## Protein content of differentiated human podocytes in culture after exposure to human plasma or calf serum (rows 1–222 of 2889)

Conditionally immortalized human podocytes, the cells that form the outer layer of the kidney's glomerular filter, were grown at 33 °C and then differentiated at 37 °C for nine days. They were then exposed for 24 hours to medium containing plasma from patients with focal segmental glomerulosclerosis (FSGS), plasma from healthy donors or from patients with other kidney diseases, or fetal calf serum. Some FSGS patients carry a circulating factor thought to damage podocytes and cause the disease to return after transplantation. This page pools all exposure conditions to show what the cells contain overall.

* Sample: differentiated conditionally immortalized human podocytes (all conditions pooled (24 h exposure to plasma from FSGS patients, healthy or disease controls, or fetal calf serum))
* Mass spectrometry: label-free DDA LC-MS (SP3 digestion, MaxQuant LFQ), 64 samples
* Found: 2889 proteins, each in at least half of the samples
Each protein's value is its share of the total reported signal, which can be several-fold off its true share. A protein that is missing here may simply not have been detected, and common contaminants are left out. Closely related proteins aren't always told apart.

VIM (Vimentin) [P08670]: 4.8%; MYH9 (Myosin-9) [P35579]: 3.7%; ACTG1 (Actin, cytoplasmic 2) [P63261]: 3.2%; H4C1 (Histone H4) [P62805]: 2.4%; ANXA2/ANXA2P2 (Annexin A2) [P07355]: 2.4%; AHNAK (Neuroblast differentiation-associated protein AHNAK) [Q09666]: 1.3%; EEF1A1P5/EEF1A1 (Putative elongation factor 1-alpha-like 3) [Q5VTE0]: 1.2%; H2BC14/H2BC15/H2BC9 (Histone H2B type 1-M) [Q99879]: 1.2%; FLNA (Filamin-A) [P21333]: 1.1%; ACTN4 (Alpha-actinin-4) [O43707]: 1%; ENO1 (Alpha-enolase) [P06733]: 0.99%; PKM (Pyruvate kinase PKM) [P14618]: 0.96%; CFL1 (Cofilin-1) [P23528]: 0.92%; HSP90AA1 (Heat shock protein HSP 90-alpha) [P07900]: 0.89%; KRT8 (Keratin, type II cytoskeletal 8) [P05787]: 0.87%; HSPA8 (Heat shock cognate 71 kDa protein) [P11142]: 0.85%; PLEC (Plectin) [Q15149]: 0.83%; TUBA1B (Tubulin alpha-1B chain) [P68363]: 0.79%; TAGLN (Transgelin) [Q01995]: 0.78%; EEF2 (Elongation factor 2) [P13639]: 0.73%; AKR1B1 (Aldo-keto reductase family 1 member B1) [P15121]: 0.73%; ALDOA (Fructose-bisphosphate aldolase A) [P04075]: 0.66%.
LDHA (L-lactate dehydrogenase A chain) [P00338]: 0.65%; H3C15/H3-3A/H3C1 (Histone H3.2) [Q71DI3]: 0.63%, seen in 63 of 64; PFN1 (Profilin-1) [P07737]: 0.54%; FLNC (Filamin-C) [Q14315]: 0.53%; LMNA (Prelamin-A/C) [P02545]: 0.5%; SPTAN1 (Spectrin alpha chain, non-erythrocytic 1) [Q13813]: 0.5%; HSPA5 (Endoplasmic reticulum chaperone BiP) [P11021]: 0.49%; TLN1 (Talin-1) [Q9Y490]: 0.48%; TPI1 (Triosephosphate isomerase) [P60174]: 0.47%; MSN (Moesin) [P26038]: 0.46%; HSP90B1 (Endoplasmin) [P14625]: 0.46%; CLTC (Clathrin heavy chain 1) [Q00610]: 0.44%; PRDX1 (Peroxiredoxin-1) [Q06830]: 0.42%; ACTN1 (Alpha-actinin-1) [P12814]: 0.41%; PGK1 (Phosphoglycerate kinase 1) [P00558]: 0.4%; VCL (Vinculin) [P18206]: 0.39%; HSPD1 (60 kDa heat shock protein, mitochondrial) [P10809]: 0.36%; PDIA3 (Protein disulfide-isomerase A3) [P30101]: 0.36%; SPTBN1 (Spectrin beta chain, non-erythrocytic 1) [Q01082]: 0.36%; PRKDC (DNA-dependent protein kinase catalytic subunit) [P78527]: 0.35%; ANXA6 (Annexin) [E5RK69]: 0.35%; PGAM1/PGAM2 (Phosphoglycerate mutase 1) [P18669]: 0.34%.
B4DE59 (cDNA FLJ60424, highly similar to Junction plakoglobin): 0.33%; CALD1 (Caldesmon) [Q05682]: 0.32%; HSP90AB1 (Heat shock protein HSP 90-beta) [P08238]: 0.32%; CAP1 (Adenylyl cyclase-associated protein 1) [Q01518]: 0.32%; TKT (Transketolase) [P29401]: 0.32%; KRT7 (Keratin, type II cytoskeletal 7) [P08729]: 0.32%; EIF4A1 (Eukaryotic initiation factor 4A-I) [P60842]: 0.31%; DYNC1H1 (Cytoplasmic dynein 1 heavy chain 1) [Q14204]: 0.3%; ATP5F1A (ATP synthase F(1) complex subunit alpha, mitochondrial) [P25705]: 0.3%; H2AX/H2AC1 (Histone H2AX) [P16104]: 0.3%; TPM1 (Tropomyosin 1 (Alpha) isoform 4) [D9YZV5]: 0.3%; GAPDH (Glyceraldehyde-3-phosphate dehydrogenase) [P04406]: 0.29%; HNRNPA2B1 (Heterogeneous nuclear ribonucleoproteins A2/B1) [P22626]: 0.29%; SLC25A6 (ADP/ATP translocase 3) [P12236]: 0.28%; CSE1L (Exportin-2) [P55060]: 0.27%; IQGAP1 (Ras GTPase-activating-like protein IQGAP1) [P46940]: 0.27%; NME2 (Nucleoside diphosphate kinase B) [P22392]: 0.26%; LASP1 (LIM and SH3 domain protein 1) [Q14847]: 0.26%; P4HB (Protein disulfide-isomerase) [P07237]: 0.26%; RAN (GTP-binding nuclear protein Ran) [P62826]: 0.25%; ANXA1 (Annexin A1) [P04083]: 0.25%; VCP (Transitional endoplasmic reticulum ATPase) [P55072]: 0.25%.
MAP4 (Microtubule-associated protein 4) [P27816]: 0.25%; MAP1B (Microtubule-associated protein 1B) [P46821]: 0.24%; ANXA5 (Annexin A5) [P08758]: 0.23%; CANX (Calnexin) [P27824]: 0.23%; NCL (Nucleolin) [P19338]: 0.23%; MYL12A/MYL12B (Myosin regulatory light chain 12A) [P19105]: 0.23%; YWHAZ (14-3-3 protein zeta/delta) [P63104]: 0.23%; CKAP4 (Cytoskeleton-associated protein 4) [Q07065]: 0.22%; RRBP1 (Ribosome-binding protein 1) [A7BI36]: 0.22%; WDR1 (WD repeat-containing protein 1) [O75083]: 0.22%; GANAB (Neutral alpha-glucosidase AB) [Q14697]: 0.22%; HSPA9 (Stress-70 protein, mitochondrial) [P38646]: 0.21%; RPS27A (Ubiquitin-ribosomal protein eS31 fusion protein) [P62979]: 0.21%; FLNB (Filamin-B) [O75369]: 0.21%; PDIA4 (Protein disulfide-isomerase A4) [P13667]: 0.21%; STAT1 (Signal transducer and activator of transcription 1-alpha/beta) [P42224]: 0.21%; ACLY (ATP-citrate synthase) [P53396]: 0.21%; MYH10 (Myosin-10) [P35580]: 0.2%; KRT18 (Keratin, type I cytoskeletal 18) [P05783]: 0.2%; FSCN1 (Fascin) [Q16658]: 0.19%; HNRNPK (Heterogeneous nuclear ribonucleoprotein K) [P61978]: 0.19%; EEF1G (Elongation factor 1-gamma) [P26641]: 0.18%.
AHCY (Adenosylhomocysteinase) [P23526]: 0.18%; PPIB (Peptidyl-prolyl cis-trans isomerase B) [P23284]: 0.18%; KRT19 (Keratin, type I cytoskeletal 19) [P08727]: 0.18%; RPS3 (Small ribosomal subunit protein uS3) [P23396]: 0.18%; PPIA (Peptidyl-prolyl cis-trans isomerase A) [P62937]: 0.17%; PFKP (ATP-dependent 6-phosphofructokinase, platelet type) [Q01813]: 0.17%; EZR (Ezrin) [P15311]: 0.17%; ITGB1 (Integrin beta-1) [P05556]: 0.17%; CCT8 (T-complex protein 1 subunit theta) [P50990]: 0.17%; LDHB (L-lactate dehydrogenase B chain) [P07195]: 0.16%; ACADVL (Very long-chain specific acyl-CoA dehydrogenase, mitochondrial) [P49748]: 0.16%; TAGLN2 (Transgelin-2) [P37802]: 0.16%; COTL1 (Coactosin-like protein) [Q14019]: 0.16%; MDH2 (Malate dehydrogenase, mitochondrial) [P40926]: 0.16%; EEA1 (Early endosome antigen 1) [Q15075]: 0.16%; CSRP1 (Cysteine and glycine-rich protein 1) [P21291]: 0.16%; RPS3A (Small ribosomal subunit protein eS1) [P61247]: 0.16%; RPL6 (Large ribosomal subunit protein eL6) [Q02878]: 0.16%; CAVIN1 (Caveolae-associated protein 1) [Q6NZI2]: 0.15%; CCT2 (T-complex protein 1 subunit beta) [P78371]: 0.15%; CNN3 (Calponin-3) [Q15417]: 0.15%; RPN1 (Dolichyl-diphosphooligosaccharide--protein glycosyltransferase subunit 1) [P04843]: 0.15%.
HNRNPM (Heterogeneous nuclear ribonucleoprotein M) [P52272]: 0.14%; CNN2 (Calponin-2) [Q99439]: 0.14%; TCP1 (T-complex protein 1 subunit alpha) [P17987]: 0.14%; FN1 (Fibronectin) [P02751]: 0.14%; GSN (Gelsolin) [P06396]: 0.14%; GDI2 (Rab GDP dissociation inhibitor beta) [P50395]: 0.13%; SFPQ (Splicing factor, proline- and glutamine-rich) [P23246]: 0.13%; LMNB1 (Lamin-B1) [P20700]: 0.13%; RPLP0 (Large ribosomal subunit protein uL10) [P05388]: 0.13%; ATP5F1B (ATP synthase F(1) complex subunit beta, mitochondrial) [P06576]: 0.13%; TUBB4B (Tubulin beta-4B chain) [P68371]: 0.13%; RPL7 (Large ribosomal subunit protein uL30) [P18124]: 0.13%; RPL4 (Large ribosomal subunit protein uL4) [P36578]: 0.13%; CCT5 (T-complex protein 1 subunit epsilon) [P48643]: 0.13%; MVP (Major vault protein) [Q14764]: 0.12%; RPL3 (Large ribosomal subunit protein uL3) [P39023]: 0.12%; RACK1 (Small ribosomal subunit protein RACK1) [P63244]: 0.12%; MTHFD1 (C-1-tetrahydrofolate synthase, cytoplasmic) [P11586]: 0.12%; CAPG (Macrophage-capping protein) [P40121]: 0.12%; DKFZp686J1372 (Epididymis luminal protein 189) [Q5HYB6]: 0.12%; CCT6A (T-complex protein 1 subunit zeta) [P40227]: 0.12%; CAV1 (Caveolin-1) [Q03135]: 0.12%.
PLS3 (Plastin-3) [P13797]: 0.12%; UBA1 (Ubiquitin-like modifier-activating enzyme 1) [P22314]: 0.12%; LRPPRC (Leucine-rich PPR motif-containing protein, mitochondrial) [P42704]: 0.12%; STIP1 (Stress-induced-phosphoprotein 1) [P31948]: 0.12%; TALDO1 (Transaldolase) [P37837]: 0.12%; IDH2 (Isocitrate dehydrogenase [NADP], mitochondrial) [P48735]: 0.11%; MYOF (Myoferlin) [Q9NZM1]: 0.11%; SERPINH1 (Serpin H1) [P50454]: 0.11%; NNMT (Nicotinamide N-methyltransferase) [P40261]: 0.11%; RPS19 (Small ribosomal subunit protein eS19) [P39019]: 0.11%; HNRNPA1 (Heterogeneous nuclear ribonucleoprotein A1) [P09651]: 0.11%; HNRNPC (Heterogeneous nuclear ribonucleoproteins C1/C2) [P07910]: 0.11%; XRCC6 (X-ray repair cross-complementing protein 6) [P12956]: 0.11%; CLCC1 (Chloride channel CLIC-like protein 1) [Q96S66]: 0.11%; CCT4 (T-complex protein 1 subunit delta) [P50991]: 0.11%; CD44 (CD44 antigen) [P16070]: 0.11%; CALR (Calreticulin) [P27797]: 0.1%; HSPA4 (Heat shock 70 kDa protein 4) [P34932]: 0.1%; ANXA4 (Annexin A4) [P09525]: 0.1%; YWHAE (14-3-3 protein epsilon) [P62258]: 0.1%; SEPT9 (Septin 9 isoform 1) [A0A0S2Z5A5]: 0.1%; HSPA1B/HSPA1A (Heat shock 70 kDa protein 1B) [P0DMV9]: 0.1%.
CCT3 (T-complex protein 1 subunit gamma) [P49368]: 0.1%; TUBB (Tubulin beta chain) [P07437]: 0.1%; XRCC5 (X-ray repair cross-complementing protein 5) [P13010]: 0.1%; ARPC2 (Actin-related protein 2/3 complex subunit 2) [O15144]: 0.099%; RPS11 (Small ribosomal subunit protein uS17) [P62280]: 0.098%; RPS9 (Small ribosomal subunit protein uS4) [P46781]: 0.098%; MYO1C (Unconventional myosin-Ic) [O00159]: 0.097%; CCT7 (T-complex protein 1 subunit eta) [Q99832]: 0.096%; CNN1 (Calponin-1) [P51911]: 0.095%; MDH1 (Malate dehydrogenase, cytoplasmic) [P40925]: 0.095%; PDLIM1 (PDZ and LIM domain protein 1) [O00151]: 0.095%; RPS2 (Small ribosomal subunit protein uS5) [P15880]: 0.094%; HADHA (Trifunctional enzyme subunit alpha, mitochondrial) [P40939]: 0.094%; RPS8 (Small ribosomal subunit protein eS8) [P62241]: 0.094%; GNB1 (Guanine nucleotide-binding protein G(I)/G(S)/G(T) subunit beta-1) [P62873]: 0.093%; ARHGDIA (Rho GDP-dissociation inhibitor 1) [P52565]: 0.093%; RAB1A (Ras-related protein Rab-1A) [P62820]: 0.093%; GNAI2 (Guanine nucleotide-binding protein G(i) subunit alpha-2) [P04899]: 0.092%; IKBIP (Inhibitor of nuclear factor kappa-B kinase-interacting protein) [Q70UQ0]: 0.092%; HNRNPU (Heterogeneous nuclear ribonucleoprotein U) [Q00839]: 0.092%; ARF4 (ADP-ribosylation factor 4) [P18085]: 0.092%; NUDC (Nuclear migration protein nudC) [Q9Y266]: 0.091%.
DSTN (Destrin) [P60981]: 0.091%; ATP1A1 (Sodium/potassium-transporting ATPase subunit alpha-1) [P05023]: 0.091%; AKAP12 (A-kinase anchor protein 12) [Q02952]: 0.09%; IMMT (MICOS complex subunit MIC60) [Q16891]: 0.09%; B4DVJ0 (Glucose-6-phosphate isomerase): 0.09%; RPS4X (Small ribosomal subunit protein eS4, X isoform) [P62701]: 0.09%; PA2G4 (Proliferation-associated protein 2G4) [Q9UQ80]: 0.089%; RPL23A (Large ribosomal subunit protein uL23) [P62750]: 0.089%; PDIA6 (Protein disulfide-isomerase A6) [Q15084]: 0.089%; NONO (Non-POU domain-containing octamer-binding protein) [Q15233]: 0.088%; HNRNPH1 (Heterogeneous nuclear ribonucleoprotein H) [P31943]: 0.088%; DHX9 (ATP-dependent RNA helicase A) [Q08211]: 0.088%; ATP2A2 (Sarcoplasmic/endoplasmic reticulum calcium ATPase 2) [P16615]: 0.088%; TUFM (Elongation factor Tu, mitochondrial) [P49411]: 0.087%; YWHAH (14-3-3 protein eta) [Q04917]: 0.087%; COPA (Coatomer subunit alpha) [P53621]: 0.086%; CORO1C (Coronin-1C) [Q9ULV4]: 0.086%; PHB2 (Prohibitin-2) [Q99623]: 0.086%; ACTR3 (Actin-related protein 3) [P61158]: 0.086%; RPL31 (Large ribosomal subunit protein eL31) [P62899]: 0.086%; HNRNPD (Heterogeneous nuclear ribonucleoprotein D0) [Q14103]: 0.085%; GLUD1/GLUD2 (Glutamate dehydrogenase 1, mitochondrial) [P00367]: 0.085%.
YBX1 (Y-box-binding protein 1) [P67809]: 0.085%; RPL13 (Large ribosomal subunit protein eL13) [P26373]: 0.084%; SEPTIN11 (Septin-11) [Q9NVA2]: 0.084%; VDAC1 (Non-selective voltage-gated ion channel VDAC1) [P21796]: 0.083%; DPYSL3 (Dihydropyrimidinase-related protein 3) [Q14195]: 0.083%; YWHAB (14-3-3 protein beta/alpha) [P31946]: 0.083%; CAPZB (F-actin-capping protein subunit beta) [P47756]: 0.081%; CNDP2 (Cytosolic non-specific dipeptidase) [Q96KP4]: 0.081%; KPNB1 (Importin subunit beta-1) [Q14974]: 0.081%; ACTR2 (Actin-related protein 2) [P61160]: 0.081%; SERBP1 (SERPINE1 mRNA-binding protein 1) [Q8NC51]: 0.081%; HDLBP (Vigilin) [Q00341]: 0.08%; RPL18 (Large ribosomal subunit protein eL18) [Q07020]: 0.08%; CTSZ (Cathepsin Z) [Q9UBR2]: 0.08%; PAICS (Bifunctional phosphoribosylaminoimidazole carboxylase/phosphoribosylaminoimidazole succinocarboxamide synthetase) [P22234]: 0.079%; DDX5 (Probable ATP-dependent RNA helicase DDX5) [P17844]: 0.079%; ACTC1/ACTA1/ACTA2/… (Actin, alpha cardiac muscle 1) [P68032]: 0.079%; TARS1 (Threonine--tRNA ligase 1, cytoplasmic) [P26639]: 0.079%; HM13 (Signal peptide peptidase) [Q8TCT9]: 0.079%; CTTN (Src substrate cortactin) [Q14247]: 0.079%; EPRS1 (Bifunctional glutamate/proline--tRNA ligase) [P07814]: 0.079%; RPS20 (Small ribosomal subunit protein uS10) [P60866]: 0.078%.
PRDX6 (Peroxiredoxin-6) [P30041]: 0.078%; TXNRD1 (Thioredoxin reductase 1, cytoplasmic) [Q16881]: 0.077%.

Cytoskeletal and actin-binding proteins lead the list, including vimentin, non-muscle myosin-9, filamin-A and alpha-actinin-4, a protein essential for the podocyte foot-process skeleton. Glycolytic enzymes such as enolase, pyruvate kinase and aldolase also rank high, as is usual for cultured cells. Keratins 8 and 7 are detected, which fits the epithelial origin of these cells. Values are each protein's share of the total measured signal, not absolute amounts. All samples come from a single cell line, grown in wells exposed in triplicate, and several plasmas came from the same patients.